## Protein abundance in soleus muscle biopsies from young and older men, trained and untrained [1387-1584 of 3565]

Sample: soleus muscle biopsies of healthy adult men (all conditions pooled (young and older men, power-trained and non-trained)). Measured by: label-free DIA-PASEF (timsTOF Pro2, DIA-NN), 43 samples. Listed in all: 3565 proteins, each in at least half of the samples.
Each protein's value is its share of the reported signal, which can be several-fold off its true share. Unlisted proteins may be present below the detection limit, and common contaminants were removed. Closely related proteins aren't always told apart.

Flotillin-1 (FLOT1) [O75955]: 65 ppm; Metaxin-2 (MTX2) [O75431]: 65 ppm; Nuclear protein localization protein 4 homolog (NPLOC4) [Q8TAT6]: 65 ppm; Aldo-keto reductase family 1 member C3 (AKR1C3) [P42330]: 65 ppm, seen in 37 of 43; Choline transporter-like protein 2 (SLC44A2) [Q8IWA5]: 65 ppm; Fructosamine-3-kinase (FN3K) [Q9H479]: 65 ppm; Sequestosome-1 (SQSTM1) [Q13501]: 65 ppm; NADH dehydrogenase [ubiquinone] 1 alpha subcomplex assembly factor 2 (NDUFAF2) [Q8N183]: 65 ppm; Glutamate--cysteine ligase regulatory subunit (GCLM) [P48507]: 64 ppm; Integrin alpha-7 (ITGA7) [Q13683]: 64 ppm; Serpin B9 (SERPINB9) [P50453]: 64 ppm; Small ribosomal subunit protein eS10 (RPS10) [P46783]: 64 ppm, seen in 42 of 43; RuvB-like 1 (RUVBL1) [Q9Y265]: 64 ppm; Adenosine kinase (ADK) [P55263]: 64 ppm.
Heterogeneous nuclear ribonucleoprotein A/B (HNRNPAB) [Q99729]: 64 ppm; Protein cordon-bleu (COBL) [O75128]: 64 ppm; Nitric oxide synthase 1 (NOS1) [P29475]: 64 ppm; Eukaryotic translation initiation factor 2 subunit 2 (EIF2S2) [P20042]: 64 ppm; Complex I assembly factor ACAD9, mitochondrial (ACAD9) [Q9H845]: 64 ppm; NADH-ubiquinone oxidoreductase chain 2 (MT-ND2) [P03891]: 64 ppm, seen in 23 of 43; Surfeit locus protein 1 (SURF1) [Q15526]: 64 ppm; DDB1- and CUL4-associated factor 8 (DCAF8) [Q5TAQ9]: 64 ppm; Mitogen-activated protein kinase 14 (MAPK14) [Q16539]: 64 ppm; 3-hydroxyacyl-CoA dehydrogenase type-2 (HSD17B10) [Q99714]: 64 ppm; Iron-sulfur cluster transfer protein NUBPL (NUBPL) [Q8TB37]: 64 ppm; Kinesin light chain 1 (KLC1) [Q07866]: 64 ppm; Plasminogen (PLG) [P00747]: 63 ppm; Fibronectin type III and SPRY domain-containing protein 2 (FSD2) [A1L4K1]: 63 ppm.
Acyl-protein thioesterase 1 (LYPLA1) [O75608]: 63 ppm, seen in 41 of 43; Delta(24)-sterol reductase (DHCR24) [Q15392]: 63 ppm, seen in 41 of 43; Asparagine--tRNA ligase, cytoplasmic (NARS1) [O43776]: 63 ppm; Heterogeneous nuclear ribonucleoprotein R (HNRNPR) [O43390]: 63 ppm; Actin-related protein 2/3 complex subunit 5-like protein (ARPC5L) [Q9BPX5]: 63 ppm; Tubulin beta-6 chain (TUBB6) [Q9BUF5]: 63 ppm; Tubulin-specific chaperone A (TBCA) [O75347]: 63 ppm; Reticulocalbin-1 (RCN1) [Q15293]: 63 ppm; Syntaxin-7 (STX7) [O15400]: 63 ppm; Endoplasmic reticulum junction formation protein lunapark (LNPK) [Q9C0E8]: 63 ppm; Eukaryotic translation initiation factor 2A (EIF2A) [Q9BY44]: 63 ppm; Alpha-2-antiplasmin (SERPINF2) [P08697]: 63 ppm; Coatomer subunit beta' (COPB2) [P35606]: 62 ppm; Hexokinase-2 (HK2) [P52789]: 62 ppm.
Dihydroorotate dehydrogenase (quinone), mitochondrial (DHODH) [Q02127]: 62 ppm; Prefoldin subunit 2 (PFDN2) [Q9UHV9]: 62 ppm; Acidic leucine-rich nuclear phosphoprotein 32 family member B (ANP32B) [Q92688]: 62 ppm; Eukaryotic translation initiation factor 3 subunit I (EIF3I) [Q13347]: 62 ppm; Ras GTPase-activating protein-binding protein 2 (G3BP2) [Q9UN86]: 62 ppm; FAS-associated factor 1 (FAF1) [Q9UNN5]: 62 ppm; Small ribosomal subunit protein bS16m (MRPS16) [Q9Y3D3]: 62 ppm, seen in 41 of 43; Ubiquitin carboxyl-terminal hydrolase 13 (USP13) [Q92995]: 62 ppm; 5-oxoprolinase (OPLAH) [O14841]: 62 ppm; Activator of 90 kDa heat shock protein ATPase homolog 1 (AHSA1) [O95433]: 62 ppm; Charged multivesicular body protein 6 (CHMP6) [Q96FZ7]: 62 ppm, seen in 42 of 43; Glucose 1,6-bisphosphate synthase (PGM2L1) [Q6PCE3]: 62 ppm; Transmembrane emp24 domain-containing protein 4 (TMED4) [Q7Z7H5]: 62 ppm; Protein farnesyltransferase/geranylgeranyltransferase type-1 subunit alpha (FNTA) [P49354]: 62 ppm.
Alpha-1-acid glycoprotein 2 (ORM2) [P19652]: 61 ppm; B-cell receptor-associated protein 29 (BCAP29) [Q9UHQ4]: 61 ppm; Large ribosomal subunit protein mL44 (MRPL44) [Q9H9J2]: 61 ppm, seen in 42 of 43; Heterogeneous nuclear ribonucleoprotein H2 (HNRNPH2) [P55795]: 61 ppm; Histidine--tRNA ligase, cytoplasmic (HARS1) [P12081]: 61 ppm; Extracellular superoxide dismutase [Cu-Zn] (SOD3) [P08294]: 61 ppm; Pseudouridine-5'-phosphatase (PUDP) [Q08623]: 61 ppm, seen in 40 of 43; Isopentenyl-diphosphate Delta-isomerase 1 (IDI1) [Q13907]: 61 ppm, seen in 42 of 43; Sialate O-acetylesterase (SIAE) [Q9HAT2]: 61 ppm; Cytochrome c oxidase subunit 6A2, mitochondrial (COX6A2) [Q02221]: 61 ppm; Small ribosomal subunit protein mS39 (PTCD3) [Q96EY7]: 61 ppm; Charged multivesicular body protein 1a (CHMP1A) [Q9HD42]: 61 ppm, seen in 40 of 43; GTP-binding protein Rheb (RHEB) [Q15382]: 61 ppm; Syntaxin-binding protein 3 (STXBP3) [O00186]: 61 ppm.
Nondiscriminating glutamyl-tRNA synthetase EARS2, mitochondrial (EARS2) [Q5JPH6]: 61 ppm; Endoribonuclease LACTB2 (LACTB2) [Q53H82]: 61 ppm; Transcription intermediary factor 1-beta (TRIM28) [Q13263]: 60 ppm; Peptidyl-prolyl cis-trans isomerase H (PPIH) [O43447]: 60 ppm, seen in 41 of 43; Platelet-activating factor acetylhydrolase IB subunit alpha1 (PAFAH1B3) [Q15102]: 60 ppm, seen in 42 of 43; Dual specificity mitogen-activated protein kinase kinase 4 (MAP2K4) [P45985]: 60 ppm; Large ribosomal subunit protein uL29m (MRPL47) [Q9HD33]: 60 ppm; Alpha-ketoglutarate dehydrogenase component 4 (KGD4) [P82909]: 60 ppm; Heterogeneous nuclear ribonucleoprotein U-like protein 2 (HNRNPUL2) [Q1KMD3]: 60 ppm; Retinol dehydrogenase 13 (RDH13) [Q8NBN7]: 60 ppm, seen in 42 of 43; Serine hydroxymethyltransferase, mitochondrial (SHMT2) [P34897]: 60 ppm; Polyadenylate-binding protein-interacting protein 1 (PAIP1) [Q9H074]: 60 ppm; Eukaryotic translation initiation factor 3 subunit F (EIF3F) [O00303]: 60 ppm; V-type proton ATPase subunit G 1 (ATP6V1G1) [O75348]: 60 ppm, seen in 41 of 43.
26S proteasome non-ATPase regulatory subunit 10 (PSMD10) [O75832]: 60 ppm; Glypican-1 (GPC1) [P35052]: 60 ppm; Enolase-phosphatase E1 (ENOPH1) [Q9UHY7]: 60 ppm; Protein TFG (TFG) [Q92734]: 60 ppm, seen in 41 of 43; Band 4.1-like protein 2 (EPB41L2) [O43491]: 60 ppm; Persulfide dioxygenase ETHE1, mitochondrial (ETHE1) [O95571]: 59 ppm; Oxysterol-binding protein 1 (OSBP) [P22059]: 59 ppm; SUN domain-containing protein 2 (SUN2) [Q9UH99]: 59 ppm; Histone H1.10 (H1-10) [Q92522]: 59 ppm; Protein MEMO1 (MEMO1) [Q9Y316]: 59 ppm; Transferrin receptor protein 1 (TFRC) [P02786]: 59 ppm; Serine/threonine-protein kinase PAK 2 (PAK2) [Q13177]: 59 ppm; Ankyrin-3 (ANK3) [Q12955]: 59 ppm; Dynactin subunit 3 (DCTN3) [O75935]: 59 ppm.
Caveolin-2 (CAV2) [P51636]: 59 ppm, seen in 36 of 43; Integrin alpha-1 (ITGA1) [P56199]: 59 ppm; Eukaryotic initiation factor 4A-III (EIF4A3) [P38919]: 59 ppm; U6 snRNA-associated Sm-like protein LSm4 (LSM4) [Q9Y4Z0]: 58 ppm, seen in 42 of 43; AP-2 complex subunit alpha-1 (AP2A1) [O95782]: 58 ppm; Vinexin (SORBS3) [O60504]: 58 ppm; DnaJ homolog subfamily C member 11 (DNAJC11) [Q9NVH1]: 58 ppm; Bifunctional coenzyme A synthase (COASY) [Q13057]: 58 ppm; Core histone macro-H2A.2 (MACROH2A2) [Q9P0M6]: 58 ppm, seen in 42 of 43; RuvB-like 2 (RUVBL2) [Q9Y230]: 58 ppm; Fermitin family homolog 3 (FERMT3) [Q86UX7]: 58 ppm, seen in 40 of 43; N-alpha-acetyltransferase 25, NatB auxiliary subunit (NAA25) [Q14CX7]: 58 ppm; Acyl carrier protein, mitochondrial (NDUFAB1) [O14561]: 58 ppm, seen in 25 of 43; Cullin-2 (CUL2) [Q13617]: 58 ppm.
5'-deoxynucleotidase HDDC2 (HDDC2) [Q7Z4H3]: 58 ppm; Transmembrane emp24 domain-containing protein 2 (TMED2) [Q15363]: 58 ppm; Plasma membrane calcium-transporting ATPase 1 (ATP2B1) [P20020]: 58 ppm; tRNA methyltransferase 10 homolog C (TRMT10C) [Q7L0Y3]: 58 ppm; ATPase family AAA domain-containing protein 3A (ATAD3A) [Q9NVI7]: 58 ppm; Triokinase/FMN cyclase (TKFC) [Q3LXA3]: 58 ppm; Probable ATP-dependent RNA helicase DDX17 (DDX17) [Q92841]: 58 ppm; Diphosphoinositol polyphosphate phosphohydrolase 1 (NUDT3) [O95989]: 58 ppm, seen in 42 of 43; Calpastatin (CAST) [P20810]: 57 ppm; Pyruvate dehydrogenase phosphatase regulatory subunit, mitochondrial (PDPR) [Q8NCN5]: 57 ppm; Phosphopentomutase (PGM2) [Q96G03]: 57 ppm; Mitofusin-2 (MFN2) [O95140]: 57 ppm; Prostaglandin reductase 3 (PTGR3) [Q8N4Q0]: 57 ppm; FAST kinase domain-containing protein 4 (TBRG4) [Q969Z0]: 57 ppm.
GMP reductase 1 (GMPR) [P36959]: 57 ppm; Tubulin polymerization-promoting protein (TPPP) [O94811]: 57 ppm; Large ribosomal subunit protein P2 (RPLP2) [P05387]: 57 ppm; Small ribosomal subunit protein bS1m (MRPS28) [Q9Y2Q9]: 57 ppm; Microtubule-actin cross-linking factor 1, isoforms 1/2/3/4/5 (MACF1) [Q9UPN3]: 57 ppm; Malonyl-CoA decarboxylase, mitochondrial (MLYCD) [O95822]: 57 ppm; Prothrombin (F2) [P00734]: 57 ppm; Muscular LMNA-interacting protein (MLIP) [Q5VWP3]: 57 ppm; Phosphopantothenate--cysteine ligase (PPCS) [Q9HAB8]: 57 ppm; Protein 4.1 (EPB41) [P11171]: 57 ppm; Ubiquinol-cytochrome c reductase complex assembly factor 1 (UQCC1) [Q9NVA1]: 57 ppm; Ubiquitin carboxyl-terminal hydrolase isozyme L5 (UCHL5) [Q9Y5K5]: 57 ppm; N6-Methyl-AMP deaminase (MAPDA) [Q6DHV7]: 57 ppm; Serine/threonine-protein phosphatase PGAM5, mitochondrial (PGAM5) [Q96HS1]: 57 ppm.
Protein arginine methyltransferase NDUFAF7, mitochondrial (NDUFAF7) [Q7L592]: 57 ppm; EH domain-containing protein 1 (EHD1) [Q9H4M9]: 56 ppm; V-type proton ATPase subunit B, brain isoform (ATP6V1B2) [P21281]: 56 ppm; Ubiquitin carboxyl-terminal hydrolase 7 (USP7) [Q93009]: 56 ppm; Nicastrin (NCSTN) [Q92542]: 56 ppm, seen in 42 of 43; Cytochrome c oxidase assembly factor 3 homolog, mitochondrial (COA3) [Q9Y2R0]: 56 ppm, seen in 42 of 43; Branched-chain alpha-ketoacid dehydrogenase kinase (BCKDK) [O14874]: 56 ppm; Coagulation factor XIII A chain (F13A1) [P00488]: 56 ppm; Sec1 family domain-containing protein 1 (SCFD1) [Q8WVM8]: 56 ppm; Rab-interacting lysosomal protein (RILP) [Q96NA2]: 56 ppm; Pre-mRNA-processing factor 19 (PRPF19) [Q9UMS4]: 56 ppm; NAD-dependent protein deacetylase sirtuin-3, mitochondrial (SIRT3) [Q9NTG7]: 56 ppm; Peptide deformylase, mitochondrial (PDF) [Q9HBH1]: 56 ppm, seen in 42 of 43; Peroxisomal multifunctional enzyme type 2 (HSD17B4) [P51659]: 56 ppm.
Sulfide:quinone oxidoreductase, mitochondrial (SQOR) [Q9Y6N5]: 56 ppm; Choline-phosphate cytidylyltransferase A (PCYT1A) [P49585]: 56 ppm; Ubiquitin-conjugating enzyme E2 variant 3 (UEVLD) [Q8IX04]: 56 ppm, seen in 35 of 43; Translational activator of cytochrome c oxidase 1 (TACO1) [Q9BSH4]: 55 ppm; Myotubularin (MTM1) [Q13496]: 55 ppm; Plasma membrane ascorbate-dependent reductase CYBRD1 (CYBRD1) [Q53TN4]: 55 ppm, seen in 41 of 43; Heterogeneous nuclear ribonucleoprotein A0 (HNRNPA0) [Q13151]: 55 ppm; 5-phosphohydroxy-L-lysine phospho-lyase (PHYKPL) [Q8IUZ5]: 55 ppm; Serine/threonine-protein phosphatase 2A 56 kDa regulatory subunit delta isoform (PPP2R5D) [Q14738]: 55 ppm; Extracellular matrix protein 1 (ECM1) [Q16610]: 55 ppm, seen in 42 of 43; Mitochondrial import inner membrane translocase subunit Tim13 (TIMM13) [Q9Y5L4]: 55 ppm, seen in 39 of 43; Dehydrogenase/reductase SDR family member 4 (DHRS4) [Q9BTZ2]: 55 ppm, seen in 37 of 43; Nuclear mitotic apparatus protein 1 (NUMA1) [Q14980]: 55 ppm; Dynamin-2 (DNM2) [P50570]: 55 ppm.
Palmdelphin (PALMD) [Q9NP74]: 55 ppm; G-rich sequence factor 1 (GRSF1) [Q12849]: 55 ppm; UDP-glucose:glycoprotein glucosyltransferase 1 (UGGT1) [Q9NYU2]: 55 ppm; RNA transcription, translation and transport factor protein (RTRAF) [Q9Y224]: 55 ppm; Thioredoxin domain-containing protein 5 (TXNDC5) [Q8NBS9]: 55 ppm; Putative heat shock protein HSP 90-beta 4 (HSP90AB4P) [Q58FF6]: 55 ppm, seen in 37 of 43; Coatomer subunit gamma-1 (COPG1) [Q9Y678]: 55 ppm; Guanylate-binding protein 2 (GBP2) [P32456]: 54 ppm; Glutathione peroxidase 3 (GPX3) [P22352]: 54 ppm; Vacuolar protein sorting-associated protein VTA1 homolog (VTA1) [Q9NP79]: 54 ppm, seen in 40 of 43; Putative protein-lysine deacylase ABHD14B (ABHD14B) [Q96IU4]: 54 ppm; Staphylococcal nuclease domain-containing protein 1 (SND1) [Q7KZF4]: 54 ppm; Echinoderm microtubule-associated protein-like 1 (EML1) [O00423]: 54 ppm; Vacuolar protein-sorting-associated protein 25 (VPS25) [Q9BRG1]: 54 ppm.
Polyribonucleotide nucleotidyltransferase 1, mitochondrial (PNPT1) [Q8TCS8]: 54 ppm; Lysosomal alpha-glucosidase (GAA) [P10253]: 54 ppm; Metaxin-1 (MTX1) [Q13505]: 54 ppm; Phosphorylase b kinase regulatory subunit alpha, liver isoform (PHKA2) [P46019]: 54 ppm, seen in 36 of 43; Superkiller complex protein 8 (SKIC8) [Q9GZS3]: 54 ppm; ADP-ribosylation factor 5 (ARF5) [P84085]: 54 ppm; Adapter SH3BGRL (SH3BGRL) [O75368]: 54 ppm; BAG family molecular chaperone regulator 2 (BAG2) [O95816]: 54 ppm; A-kinase anchor protein 1, mitochondrial (AKAP1) [Q92667]: 54 ppm; Drebrin-like protein (DBNL) [Q9UJU6]: 54 ppm; Exportin-4 (XPO4) [Q9C0E2]: 54 ppm; ATP synthase peripheral stalk subunit F6, mitochondrial (ATP5PF) [P18859]: 54 ppm, seen in 42 of 43; TAR DNA-binding protein 43 (TARDBP) [Q13148]: 54 ppm; Alpha-2-macroglobulin receptor-associated protein (LRPAP1) [P30533]: 54 ppm.
Translin-associated protein X (TSNAX) [Q99598]: 53 ppm; Large ribosomal subunit protein uL1m (MRPL1) [Q9BYD6]: 53 ppm.